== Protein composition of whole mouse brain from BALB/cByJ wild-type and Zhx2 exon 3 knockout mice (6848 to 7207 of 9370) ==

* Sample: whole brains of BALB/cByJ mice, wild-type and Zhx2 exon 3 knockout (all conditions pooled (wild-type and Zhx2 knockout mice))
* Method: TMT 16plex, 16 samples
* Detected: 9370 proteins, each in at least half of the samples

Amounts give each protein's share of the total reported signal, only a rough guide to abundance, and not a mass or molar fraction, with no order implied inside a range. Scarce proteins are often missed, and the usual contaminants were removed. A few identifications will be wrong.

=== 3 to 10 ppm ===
gene name	protein name
Abca8a	ABC-type organic anion transporter ABCA8A
Abcb1b	ATP-dependent translocase ABCB1
Abcd4	Lysosomal cobalamin transporter ABCD4
Abhd13	Protein ABHD13
Acp2	Lysosomal acid phosphatase
Acss3	Acyl-CoA synthetase short-chain family member 3, mitochondrial
Ada	Adenosine deaminase
Adgra1	Adhesion G protein-coupled receptor A1
Adra1a	Alpha-1A adrenergic receptor
Aff4	AF4/FMR2 family member 4
Akirin2	Akirin-2
Alkbh6	Probable RNA/DNA demethylase ALKBH6
Ambra1	Activating molecule in BECN1-regulated autophagy protein 1
Amdhd2	N-acetylglucosamine-6-phosphate deacetylase
Ankrd11	Ankyrin repeat domain-containing protein 11
Ankrd49	Ankyrin repeat domain-containing protein 49
Ap4m1	AP-4 complex subunit mu-1
Ap5m1	AP-5 complex subunit mu-1
Ap5z1	AP-5 complex subunit zeta-1
Apcs	Serum amyloid P-component
Apoc3	Apolipoprotein C-III
Arid4a	AT-rich interactive domain-containing protein 4A
Ark2n	Protein ARK2N
Arl5b	ADP-ribosylation factor-like protein 5B
Arrdc1	Arrestin domain-containing protein 1
Asb1	Ankyrin repeat and SOCS box protein 1
Asf1a	Histone chaperone ASF1A
Asphd1	Aspartate beta-hydroxylase domain-containing protein 1
Atpaf2	ATP synthase mitochondrial F1 complex assembly factor 2
Axin1	Axin-1
B2m	Beta-2-microglobulin
B3galt6	Beta-1,3-galactosyltransferase 6
Bok	Bcl-2-related ovarian killer protein
Brwd1	Bromodomain and WD repeat-containing protein 1
Btbd1	BTB/POZ domain-containing protein 1
Btd	Biotinidase
C9orf72	Guanine nucleotide exchange factor C9orf72 homolog
Cables1	CDK5 and ABL1 enzyme substrate 1
Camk2n1	Calcium/calmodulin-dependent protein kinase II inhibitor 1
Casp8	Caspase-8
Casp9	Caspase-9
Cbln4	Cerebellin-4
Cc2d2a	Coiled-coil and C2 domain-containing protein 2A
Ccdc43	Coiled-coil domain-containing protein 43
Cd151	CD151 antigen
Cdadc1	Cytidine and dCMP deaminase domain-containing protein 1
Cdc42ep2	Cdc42 effector protein 2
Celf3	CUGBP Elav-like family member 3
Cep43	Centrosomal protein 43
Cers1	Ceramide synthase 1
Cers4	Ceramide synthase 4
Cetn4	Centrin-4
Cfap251	Cilia- and flagella-associated protein 251
Cgref1	Cell growth regulator with EF hand domain protein 1
Chrm2	Muscarinic acetylcholine receptor M2
Chrm4	Muscarinic acetylcholine receptor M4
Chrna4	Neuronal acetylcholine receptor subunit alpha-4
Chst15	Carbohydrate sulfotransferase 15
Ciao2a	Cytosolic iron-sulfur assembly component 2A
Cluap1	Clusterin-associated protein 1
Cnnm4	Metal transporter CNNM4
Cnpy4	Protein canopy homolog 4
Col17a1	Collagen alpha-1(XVII) chain
Crh	Corticoliberin
Crhbp	Corticotropin-releasing factor-binding protein
Ctsc	Dipeptidyl peptidase 1
Cwc15	Spliceosome-associated protein CWC15 homolog
D3Ertd751e	UPF0462 protein C4orf33 homolog
Daxx	Death domain-associated protein 6
Dbndd1	Dysbindin domain-containing protein 1
Ddx59	Probable ATP-dependent RNA helicase DDX59
Decr2	Peroxisomal 2,4-dienoyl-CoA reductase [(3E)-enoyl-CoA-producing]
Dhcr24	Delta(24)-sterol reductase
Dipk1a	Divergent protein kinase domain 1A
Dipk2a	Divergent protein kinase domain 2A
Dnaaf2	Protein kintoun
Dnajc30	DnaJ homolog subfamily C member 30, mitochondrial
Dnlz	DNL-type zinc finger protein
Dtnbp1	Dysbindin
Dusp14	Dual specificity protein phosphatase 14
Ednrb	Endothelin receptor type B
Eif1ad	Probable RNA-binding protein EIF1AD
Emg1	Ribosomal RNA small subunit methyltransferase NEP1
Emsy	BRCA2-interacting transcriptional repressor EMSY
Eral1	GTPase Era, mitochondrial
Ercc1	DNA excision repair protein ERCC-1
Ero1b	ERO1-like protein beta
Evi2a	Protein EVI2A
Ext2	Exostosin-2
Extl3	Exostosin-like 3
Fa2h	Fatty acid 2-hydroxylase
Faap100	Fanconi anemia core complex-associated protein 100
Fam118a	Protein FAM118A
Fam118b	Protein FAM118B
Fam13a	Protein FAM13A
Fam219a	Protein FAM219A
Fam89b	Leucine repeat adapter protein 25
Fbxw11	F-box/WD repeat-containing protein 11
Fetub	Fetuin-B
Fgd1	FYVE, RhoGEF and PH domain-containing protein 1
Fmnl3	Formin-like protein 3
Fnbp4	Formin-binding protein 4
Fndc5	Fibronectin type III domain-containing protein 5
Fstl5	Follistatin-related protein 5
Fut11	GDP-fucose protein O-fucosyltransferase 4
Gabpb1	GA-binding protein subunit beta-1
Gal3st3	Galactose-3-O-sulfotransferase 3
Galnt11	Polypeptide N-acetylgalactosaminyltransferase 11
Get1	Guided entry of tail-anchored proteins factor 1
Gfod2	Glucose-fructose oxidoreductase domain-containing protein 2
Ggt5	Glutathione hydrolase 5 proenzyme
Gimap8	GTPase IMAP family member 8
Gle1	mRNA export factor GLE1
Glra2	Glycine receptor subunit alpha-2
Gmeb1	Glucocorticoid modulatory element-binding protein 1
Gpn1	GPN-loop GTPase 1
Gpr107	Protein GPR107
Gsg1l	Germ cell-specific gene 1-like protein
Gtpbp8	GTP-binding protein 8
Hdac10	Polyamine deacetylase HDAC10
Hdac8	Histone deacetylase 8
Helb	DNA helicase B
Hgsnat	Heparan-alpha-glucosaminide N-acetyltransferase
Hmgcll1	3-hydroxy-3-methylglutaryl-CoA lyase, cytoplasmic
Hs6st2	Heparan-sulfate 6-O-sulfotransferase 2
Hspbap1	HSPB1-associated protein 1
Ifit1	Antiviral innate immune response effector IFIT1
Ifit3	Interferon-induced protein with tetratricopeptide repeats 3
Ift52	Intraflagellar transport protein 52 homolog
Ift80	Intraflagellar transport protein 80 homolog
Igfbp6	Insulin-like growth factor-binding protein 6
Igsf1	Immunoglobulin superfamily member 1
Insyn2a	Inhibitory synaptic factor 2A
Ints8	Integrator complex subunit 8
Kat6a	Histone acetyltransferase KAT6A
Kbtbd4	Kelch repeat and BTB domain-containing protein 4
Kctd1	BTB/POZ domain-containing protein KCTD1
Kdm6a	Lysine-specific demethylase 6A
Khk	Ketohexokinase
Klkb1	Plasma kallikrein
Kri1	Protein KRI1 homolog
Large1	Xylosyl- and glucuronyltransferase LARGE1
Ldb3	LIM domain-binding protein 3
Ldlr	Low-density lipoprotein receptor
Ldlrap1	Low density lipoprotein receptor adapter protein 1
Leng8	Leukocyte receptor cluster member 8 homolog
Lgals8	Galectin-8
Lig1	DNA ligase 1
Lyar	Cell growth-regulating nucleolar protein
Lynx1	Ly-6/neurotoxin-like protein 1
Lyrm1	LYR motif-containing protein 1
Mad2l1	Mitotic spindle assembly checkpoint protein MAD2A
Mak16	Protein MAK16 homolog
Map1lc3b	Microtubule-associated protein 1 light chain 3 beta
Map2k5	Dual specificity mitogen-activated protein kinase kinase 5
Mapkbp1	Mitogen-activated protein kinase-binding protein 1
Marcksl1	MARCKS-related protein
Max	Protein max
Mb	Myoglobin
Mbd1	Methyl-CpG-binding domain protein 1
Mboat2	Membrane-bound glycerophospholipid O-acyltransferase 2
Mcl1	Induced myeloid leukemia cell differentiation protein Mcl-1 homolog
Mcrip1	Mapk-regulated corepressor-interacting protein 1
Med12	Mediator of RNA polymerase II transcription subunit 12
Med13l	Mediator of RNA polymerase II transcription subunit 13-like
Med28	Mediator of RNA polymerase II transcription subunit 28
Mettl2	tRNA N(3)-cytidine methyltransferase METTL2
Mgat5b	Alpha-1,6-mannosylglycoprotein 6-beta-N-acetylglucosaminyltransferase B
Mier1	Mesoderm induction early response protein 1
Mkrn1	E3 ubiquitin-protein ligase makorin-1
Mmp17	Matrix metalloproteinase-17
Mrps11	Small ribosomal subunit protein uS11m
Mrps14	Small ribosomal subunit protein uS14m
Mrps24	Small ribosomal subunit protein uS3m
Mtfmt	Methionyl-tRNA formyltransferase, mitochondrial
Mthfd2l	Bifunctional methylenetetrahydrofolate dehydrogenase/cyclohydrolase 2, mitochondrial
Myd88	Myeloid differentiation primary response protein MyD88
Naa16	N-alpha-acetyltransferase 16, NatA auxiliary subunit
Naa38	N-alpha-acetyltransferase 38, NatC auxiliary subunit
Nckap5l	Nck-associated protein 5-like
Ndufaf6	NADH dehydrogenase (ubiquinone) complex I, assembly factor 6
Necab3	N-terminal EF-hand calcium-binding protein 3
Nectin2	Nectin-2
Nfrkb	Nuclear factor related to kappa-B-binding protein
Ngrn	Neugrin
Nhp2	H/ACA ribonucleoprotein complex subunit 2
Nme5	Nucleoside diphosphate kinase homolog 5
Nmnat3	Nicotinamide/nicotinic acid mononucleotide adenylyltransferase 3
Noc2l	Nucleolar complex protein 2 homolog
Nol4l	Nucleolar protein 4-like
Nostrin	Nostrin
Nr2c2ap	Nuclear receptor 2C2-associated protein
Nrde2	Nuclear exosome regulator NRDE2
Nrg2	Pro-neuregulin-2, membrane-bound isoform
Nsg2	Neuronal vesicle trafficking-associated protein 2
Nsmce1	Non-structural maintenance of chromosomes element 1 homolog
Nsmce3	Non-structural maintenance of chromosomes element 3 homolog
Nudt18	8-oxo-dGDP phosphatase NUDT18
Nudt19	Acyl-coenzyme A diphosphatase NUDT19
Nudt4	Diphosphoinositol polyphosphate phosphohydrolase 2
Nudt8	Mitochondrial coenzyme A diphosphatase NUDT8
Nxt2	NTF2-related export protein 2
Oard1	ADP-ribose glycohydrolase OARD1
Ogfod2	2-oxoglutarate and iron-dependent oxygenase domain-containing protein 2
Opalin	Opalin
Osbpl5	Oxysterol-binding protein-related protein 5
Oxld1	Oxidoreductase-like domain-containing protein 1
Parl	Presenilin-associated rhomboid-like protein, mitochondrial
Pcbp4	Poly(rC)-binding protein 4
Pctp	Phosphatidylcholine transfer protein
Pde4c	3',5'-cyclic-AMP phosphodiesterase 4C
Pde7b	3',5'-cyclic-AMP phosphodiesterase 7B
Pdzd4	PDZ domain-containing protein 4
Pdzrn3	E3 ubiquitin-protein ligase PDZRN3
Peli2	E3 ubiquitin-protein ligase pellino homolog 2
Pex3	Peroxisomal biogenesis factor 3
Pfkfb4	6-phosphofructo-2-kinase/fructose-2,6-bisphosphatase 4
Pgap4	GPI-N-acetylgalactosamine transferase PGAP4
Phlda1	Pleckstrin homology-like domain family A member 1
Pigb	GPI alpha-1,2-mannosyltransferase 3
Pip4p1	Type 1 phosphatidylinositol 4,5-bisphosphate 4-phosphatase
Pkd2	Polycystin-2
Pklr	Pyruvate kinase PKLR
Plxnb3	Plexin-B3
Pnisr	Arginine/serine-rich protein PNISR
Pold2	DNA polymerase delta subunit 2
Polr3c	DNA-directed RNA polymerase III subunit RPC3
Polr3e	DNA-directed RNA polymerase III subunit RPC5
Polr3f	DNA-directed RNA polymerase III subunit RPC6
Polr3k	DNA-directed RNA polymerase III subunit RPC10
Pomgnt1	Protein O-linked-mannose beta-1,2-N-acetylglucosaminyltransferase 1
Ppcdc	Phosphopantothenoylcysteine decarboxylase
Ptbp3	Polypyrimidine tract-binding protein 3
Ptgs1	Prostaglandin G/H synthase 1
Q5EBG8	Uncharacterized protein C1orf50 homolog
Qpct	Glutaminyl-peptide cyclotransferase
Qsox2	Sulfhydryl oxidase 2
Rab39a	Ras-related protein Rab-39A
Rab43	Ras-related protein Rab-43
Rabl2	Rab-like protein 2A
Rasd2	GTP-binding protein Rhes
Rbfox2	RNA binding protein fox-1 homolog 2
Rbm19	Probable RNA-binding protein 19
Rbm7	RNA-binding protein 7
Rbms3	RNA-binding motif, single-stranded-interacting protein 3
Rchy1	RING finger and CHY zinc finger domain-containing protein 1
Rdh10	Retinol dehydrogenase 10
Reep3	Receptor expression-enhancing protein 3
Rln3	Relaxin-3
Rnf216	E3 ubiquitin-protein ligase RNF216
Rnf7	RING-box protein 2
Rnft2	RING finger and transmembrane domain-containing protein 2
rp9	Retinitis pigmentosa 9 protein homolog
Rpap2	Putative RNA polymerase II subunit B1 CTD phosphatase Rpap2
Rrp36	Ribosomal RNA processing protein 36 homolog
Rrp7a	Ribosomal RNA-processing protein 7 homolog A
Ryr1	Ryanodine receptor 1
Sap30bp	SAP30-binding protein
Sbspon	Somatomedin-B and thrombospondin type-1 domain-containing protein
Scd2/Scd3/Scd1	Stearoyl-CoA desaturase 2
Sdad1	Protein SDA1 homolog
Sde2	Splicing regulator SDE2
Sdhaf3	Succinate dehydrogenase assembly factor 3, mitochondrial
Sec61a2	Protein transport protein Sec61 subunit alpha isoform 2
Selenop	Selenoprotein P
Sema4c	Semaphorin-4C
Serpina10	Protein Z-dependent protease inhibitor
Sesn3	Sestrin-3
Sgcb	Beta-sarcoglycan
Sh3bp5	SH3 domain-binding protein 5
Sh3d19	SH3 domain-containing protein 19
Shisa8	Protein shisa-8
Sipa1	Signal-induced proliferation-associated protein 1
Slbp	Histone RNA hairpin-binding protein
Slc16a7	Monocarboxylate transporter 2
Slc18a2	Synaptic vesicular amine transporter
Slc25a32	Solute carrier family 25 member 32
Slc25a44	Solute carrier family 25 member 44
Slc26a6	Solute carrier family 26 member 6
Slc30a4	Probable proton-coupled zinc antiporter SLC30A4
Slc30a5	Proton-coupled zinc antiporter SLC30A5
Slc38a10	Solute carrier family 38 member 10
Slc45a4	Solute carrier family 45 member 4
Slc6a2	Sodium-dependent noradrenaline transporter
Slc7a5	Large neutral amino acids transporter small subunit 1
Slco1c1	Solute carrier organic anion transporter family member 1C1
Slit2	Slit homolog 2 protein
Smarcad1	SWI/SNF-related matrix-associated actin-dependent regulator of chromatin subfamily A containing DEAD/H box 1
Smpdl3b	Acid sphingomyelinase-like phosphodiesterase 3b
Smug1	Single-strand selective monofunctional uracil DNA glycosylase
Spice1	Spindle and centriole-associated protein 1
Sppl2a	Signal peptide peptidase-like 2A
Spred2	Sprouty-related, EVH1 domain-containing protein 2
Srfbp1	Serum response factor-binding protein 1
Srrm3	Serine/arginine repetitive matrix protein 3
Ssx2ip	Afadin- and alpha-actinin-binding protein
Sugct	Succinyl-CoA:glutarate CoA-transferase
Supt4h1b/Supt4h1a	Transcription elongation factor SPT4-B
Supt7l	STAGA complex 65 subunit gamma
Surf2	Surfeit locus protein 2
Suz12	Polycomb protein Suz12
Swi5	DNA repair protein SWI5 homolog
Tbc1d2b	TBC1 domain family member 2B
Tbc1d8	TBC1 domain family member 8
Tcp11l2	T-complex protein 11-like protein 2
Tef	Thyrotroph embryonic factor
Thbs1	Thrombospondin-1
Thoc6	THO complex subunit 6 homolog
Timp2	Metalloproteinase inhibitor 2
Tmem106b	Transmembrane protein 106B
Tmem192	Transmembrane protein 192
Tmem205	Transmembrane protein 205
Tmub1	Transmembrane and ubiquitin-like domain-containing protein 1
Topbp1	DNA topoisomerase 2-binding protein 1
Tpk1	Thiamine pyrophosphokinase 1
Trabd	TraB domain-containing protein
Trim16	Tripartite motif-containing protein 16
Trim56	E3 ubiquitin-protein ligase TRIM56
Trim62	E3 ubiquitin-protein ligase TRIM62
Trim65	E3 ubiquitin-protein ligase TRIM65
Trim66	Tripartite motif-containing protein 66
Trim8	E3 ubiquitin-protein ligase TRIM8
Tsc22d3	TSC22 domain family protein 3
Tsen34	tRNA-splicing endonuclease subunit Sen34
Ttc9b	Tetratricopeptide repeat protein 9B
Ttc9c	Tetratricopeptide repeat protein 9C
Tubb6	Tubulin beta-6 chain
Txndc15	Thioredoxin domain-containing protein 15
Ube2a	Ubiquitin-conjugating enzyme E2 A
Ube2d1	Ubiquitin-conjugating enzyme E2 D1
Ucp3	Putative mitochondrial transporter UCP3
Ugcg	Ceramide glucosyltransferase
Uimc1	BRCA1-A complex subunit RAP80
Unc13b	Protein unc-13 homolog B
Usp29	Ubiquitin carboxyl-terminal hydrolase 29
Usp53	Ubiquitin carboxyl-terminal hydrolase 53
Utp20	Small subunit processome component 20 homolog
Utp23	rRNA-processing protein UTP23 homolog
Vangl2	Vang-like protein 2
Vps13b	Intermembrane lipid transfer protein VPS13B
Wdr6	tRNA (34-2'-O)-methyltransferase regulator WDR6
Wdr75	WD repeat-containing protein 75
Wdr83	WD repeat domain-containing protein 83
Xpc	DNA repair protein complementing XP-C cells homolog
Yap1	Transcriptional coactivator YAP1
Zc3hav1l	Zinc finger CCCH-type antiviral protein 1-like
Zdhhc14	Palmitoyltransferase ZDHHC14
Zdhhc2	Palmitoyltransferase ZDHHC2
Zmiz2	Zinc finger MIZ domain-containing protein 2
Znf143/Znf76	Zinc finger protein 143
Znf219	Zinc finger protein 219
Znf280d	Zinc finger protein 280D
Znf346	Zinc finger protein 346
Znf431	Zinc finger protein 431
Znf462	Zinc finger protein 462
Znf536	Zinc finger protein 536
Znf652	Zinc finger protein 652
Znf667	Zinc finger protein 667
Znrf2	E3 ubiquitin-protein ligase ZNRF2
Zzz3	ZZ-type zinc finger-containing protein 3